== TAF1B (TATA box-binding protein-associated factor RNA polymerase I subunit B) in Drosophila melanogaster [Q9VH20] ==

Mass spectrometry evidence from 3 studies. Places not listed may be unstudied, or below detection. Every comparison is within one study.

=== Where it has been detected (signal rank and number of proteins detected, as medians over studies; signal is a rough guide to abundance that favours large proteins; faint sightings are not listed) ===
• S2R+ cells | no. 2800 of 4200 (1 study)

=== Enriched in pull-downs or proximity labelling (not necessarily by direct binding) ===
• oligo-dT polyA+ RNA pull-downs from Drosophila S2 cells | formaldehyde crosslinked vs non-crosslinked | 54x (n=3)
• nucleic acid affinity pull-downs from lysates of Drosophila melanogaster S2 cells | double-stranded ISD vs single-stranded ISD DNA | 3.4x (n=3)